## TXLNA (Taxilin alpha) in Bos taurus

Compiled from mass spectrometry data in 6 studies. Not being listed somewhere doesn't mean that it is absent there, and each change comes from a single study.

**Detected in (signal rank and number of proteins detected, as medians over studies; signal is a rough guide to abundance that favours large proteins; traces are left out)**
- MDBK cells: #1300 of 3100 (1 study)
- MDBK cells (Bos taurus with Caprine alphaherpesvirus 1): #1300 of 3100 (1 study)
- testis: #1600 of 4400 (1 study)
- granulosa cells: #2300 of 4100 (1 study)
- myoblasts: #2900 of 4800 (1 study)

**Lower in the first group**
- conventional differentiation medium vs undifferentiated myoblasts in myoblast medium [primary bovine myoblast lines derived from skeletal muscle and expanded in culture]: 1.5-fold (n=2)

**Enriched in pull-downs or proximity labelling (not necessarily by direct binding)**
- anti-alpha4s pull-down vs OX8 control antibody pull-down [immunoprecipitates from bovine testis]: 6.1-fold (n=4)

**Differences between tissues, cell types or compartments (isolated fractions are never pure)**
- endometrium vs oviduct [Bos taurus decellularized extracellular matrix]: 1.6-fold higher (n=10)